# Ubiquilin 2 (UBQLN2) in Chlorocebus sabaeus

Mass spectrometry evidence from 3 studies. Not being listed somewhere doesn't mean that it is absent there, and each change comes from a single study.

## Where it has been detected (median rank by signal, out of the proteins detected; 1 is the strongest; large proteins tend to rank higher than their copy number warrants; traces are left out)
COS-7 cells	#1600 of 7900 (1 study)
Vero E6 cells (Chlorocebus sabaeus with Severe acute respiratory syndrome coronavirus 2)	#1600 of 3900 (2 studies, 1100 to 2100)
Vero E6 cells	#2200 of 6100 (1 study)